Trem-like transcript 1 protein (Treml1), Mus musculus [Q8K558]

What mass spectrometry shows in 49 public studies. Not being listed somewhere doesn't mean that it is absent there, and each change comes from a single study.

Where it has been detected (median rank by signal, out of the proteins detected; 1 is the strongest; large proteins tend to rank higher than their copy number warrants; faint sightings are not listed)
  blood serum: #220 of 840 (3 studies, 170 to 360)
  lineage-negative bone marrow cells: #620 of 4000 (1 study)
  bone marrow inflammatory monocytes: #1000 of 6700 (1 study)
  femur: #1200 of 6200 (1 study)
  forearm bone: #1200 of 6400 (1 study)
  bone marrow: #1200 of 6200 (3 studies, 1000 to 1800)
  blood plasma: #540 of 1000 (4 studies, 410 to 800)
  pelvis: #1800 of 6100 (1 study)
  spleen: #2000 of 6300 (12 studies, middle half 1200 to 2100)
  calvaria: #1900 of 4600 (1 study)
  lung: #2500 of 6300 (12 studies, middle half 2000 to 3300)
  right atrium: #2400 of 5500 (1 study)
  heart: #2400 of 4600 (7 studies, 1200 to 4000)
  splenic red pulp macrophages: #2900 of 6400 (1 study)
  blood basophils: #2500 of 3700 (1 study)
  left atrium: #3300 of 5500 (1 study)
  liver: #3300 of 5300 (7 studies, 1300 to 5200)

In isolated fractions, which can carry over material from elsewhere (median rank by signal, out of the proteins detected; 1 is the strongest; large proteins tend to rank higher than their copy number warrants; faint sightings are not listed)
  lung, nuclear extract: #990 of 7400 (1 study)

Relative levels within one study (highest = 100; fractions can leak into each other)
  lung 100, spleen 4
  spleen 100, bone marrow 79, lung 38, heart 18, down to liver 9

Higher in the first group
  spleen of C57BL/6J mice | 4 weeks vs 1 week of age | 1.9-fold (n=10)
  subcutaneous white adipose tissue of male C57BL/6J mice | cold (5 °C) vs thermoneutral (30 °C), 3 weeks | 1.5-fold (n=5)
  24 h urine collections from adult LRP2(fl/fl);apoE-Cre mice | proximal tubule megalin deletion vs Cre-negative control, before cardiac arrest and CPR | 2.5-fold (n=2)

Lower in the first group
  blood plasma of C57BL/6 (Black) mice | 5 days after Trypanosoma brucei brucei infection vs before infection, in control Black mice | quantified only in Black, uninfected (n=4)
  blood plasma of haptoglobin-knockout mice | 5 days after Trypanosoma brucei brucei infection vs before infection, in haptoglobin-knockout mice | quantified only in Hp-/-, uninfected (n=4)
  medium conditioned for 24 h by gonadal white adipose tissue adipocytes from high-fat-diet-fed mice | medium from Atg7 knockout adipocytes vs medium from wild type adipocytes, both on high-fat diet | 1.8-fold (n=4)
  livers of adult female mice after 24 h fasting | hepatocyte Tsc1 knockout vs wild type | 1.6-fold (n=4)
  livers of adult female mice after 24 h fasting | hepatocyte Tsc1 knockout with RagA GTP vs wild type | 2.3-fold (n=4)
  lung tissue of mice | bleomycin-induced fibrosis at day 28 vs healthy day 0 | 2.3-fold (n=4)
  primary hepatocytes isolated from liver of adult male C57BL/6NTac mice and 2D-cultured vs liver of adult male C57BL/6NTac mice | 24 h 2D culture of primary hepatocytes vs whole liver | quantified only in Liver (n=8)

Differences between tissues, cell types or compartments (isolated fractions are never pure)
  Mus musculus | lung vs kidney | quantified only in lung (n=3)
  Mus musculus nuclear extract | lung vs liver, ZT7 | 29-fold higher (n=3)
  heart tissue of mice | right atrium vs right ventricle | 3.4-fold higher (n=3)
  Mus musculus | thymus vs spleen | quantified only in spleen (n=3)

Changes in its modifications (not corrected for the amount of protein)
  T147 O-GalNAc glycosylation (Q8K558): submandibular gland of six-month-old male mice | Galnt3 knockout vs wild type | 1.8-fold lower (n=2)
  T313 phosphorylation (Q8K558): mouse Ba/F3 pro-B cells expressing JAK2 | JAK2 V617F vs wild-type JAK2, both untreated | quantified only in V617F untreated (n=4)